Title: PABPC1L, Polyadenylate-binding protein 1-like in Homo sapiens

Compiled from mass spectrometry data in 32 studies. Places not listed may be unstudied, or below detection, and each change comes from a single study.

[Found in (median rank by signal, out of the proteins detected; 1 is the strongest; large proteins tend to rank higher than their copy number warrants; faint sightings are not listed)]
oocytes: rank 190 of 1900 (1 study)
NCI-H292 cells: rank 410 of 6000 (1 study)
SiHa cells: rank 270 of 1400 (1 study)
C-33 A cells: rank 260 of 1400 (1 study)
chorionic villi: rank 280 of 1500 (1 study)
neuroepithelial stem cells: rank 430 of 3200 (1 study)
ventricular zone: rank 500 of 2600 (1 study)
decidua: rank 430 of 1900 (1 study)
cortical plate: rank 520 of 2600 (1 study)
iPSC-derived neural stem cells (Homo sapiens with Dengue virus): rank 420 of 1500 (1 study)
iPSC-derived neural stem cells: rank 430 of 1500 (1 study)
iPSC-derived neural stem cells (Homo sapiens with Zika virus): rank 430 of 1500 (1 study)
Caki-1 cells: rank 590 of 2200 (1 study)
differentiated neurons: rank 730 of 3200 (1 study)
MO3.13 cells: rank 540 of 1700 (3 studies, 370 to 770)
pancreas: rank 1000 of 3300 (2 studies, 860 to 1200)
testis: rank 830 of 2000 (1 study)
spleen: rank 1200 of 3200 (1 study)
786-O cells: rank 920 of 1600 (1 study)
germinal vesicle oocytes: rank 1900 of 6000 (1 study)
hCMEC/D3 cells: rank 1800 of 3200 (1 study)
2-cell embryo: rank 2500 of 6100 (1 study)
SQ20B cells: rank 2200 of 3200 (1 study)
MDA-MB-231 cells: rank 3400 of 5500 (2 studies, 2400 to 4300)
VL-17A cells: rank 3600 of 6100 (1 study)
blastocyst: rank 3700 of 5800 (1 study)
placenta barrier model: rank 4500 of 7000 (1 study)

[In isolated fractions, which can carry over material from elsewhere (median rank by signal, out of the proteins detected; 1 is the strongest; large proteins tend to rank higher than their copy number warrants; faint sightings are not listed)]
HEK293T cells, microsomes: rank 200 of 6400 (1 study)
Man-13 embryonic stem cells, culture medium: rank 430 of 2300 (1 study)
MDA-MB-231 cells, extracellular vesicles: rank 410 of 2000 (1 study)

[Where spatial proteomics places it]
nucleus (UniProt gives cytoplasm): NCI-H1568 cells, NCI-H1975 cells, NCI-H2009 cells, NCI-H727 cells

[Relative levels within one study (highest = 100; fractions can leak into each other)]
fractions of HEK293T cells: microsomes 100, whole 23, REEP5-positive ER membrane vesicles 19
fractions of HEK293T cells: microsomes 100, SEC61b-positive ER membrane vesicles 33, whole 24

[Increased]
alpha variant SARS-CoV-2 (7 days) vs not infected [human Calu-3 lung adenocarcinoma cells]: 1.3x (n=3)
iPSC 201B7 vs parental dermal fibroblasts [human induced pluripotent stem cells 201B7 vs human dermal fibroblasts HDF1388 in culture]: quantified only in iPSC (n=3)

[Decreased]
30 days of differentiation vs undifferentiated stem cells [human neocortex-derived neuroepithelial stem cell cultures]: 1.7x (n=3)
60 days of differentiation vs undifferentiated stem cells [human neocortex-derived neuroepithelial stem cell cultures]: 1.9x (n=3)
90 days of differentiation vs undifferentiated stem cells [human neocortex-derived neuroepithelial stem cell cultures]: 2.2x (n=3)
120 days of differentiation vs undifferentiated stem cells [human neocortex-derived neuroepithelial stem cell cultures]: 1.6x (n=2)
neoplastic parenchyma vs histologically healthy acinar parenchyma [microdissected parenchymal regions of pancreas from pancreatic ductal adenocarcinoma patients]: 2.3x (n=9)
sodium butyrate (0.5 mM, 5 days) vs undifferentiated [human HL-60 clone 15 cells]: 1.8x (n=4)
day 7 of neuronal induction vs undifferentiated iPSCs [human iPSC-derived cells carrying doxycycline-inducible NGN2, cultured feeder-free]: 1.7x (n=3)
day 14 of neuronal induction vs undifferentiated iPSCs [human iPSC-derived cells carrying doxycycline-inducible NGN2, cultured feeder-free]: 1.6x (n=3)
Sertoli cell only syndrome vs obstructive azoospermia with normal spermatogenesis [formalin-fixed paraffin-embedded testis biopsies from men with azoospermia]: 1.9x (n=9)
Sertoli cell only syndrome vs hypospermatogenesis [formalin-fixed paraffin-embedded testis biopsies from men with azoospermia]: 1.5x (n=9)
TBXT-inhibiting DARPin D4 vs control DARPin E3_5, both with non-targeting sgRNA [human UM-Chor1 chordoma cells expressing Cas9]: quantified only in control (n=3)

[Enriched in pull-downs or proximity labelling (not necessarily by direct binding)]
CXXC1 pull-down vs IgG control [anti-IgG, anti-CXXC1 and anti-SETD1 immunoprecipitations from human multiple myeloma cells]: quantified only in CXXC1 IP (n=4)

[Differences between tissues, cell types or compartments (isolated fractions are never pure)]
microsomes vs cell lysate [human HEK293T cells expressing cleavable epitope-tagged REEP5]: 4.1x higher (n=3)
microsomes vs cell lysate [human HEK293T cells expressing cleavable epitope-tagged SEC61b]: 4x higher (n=3)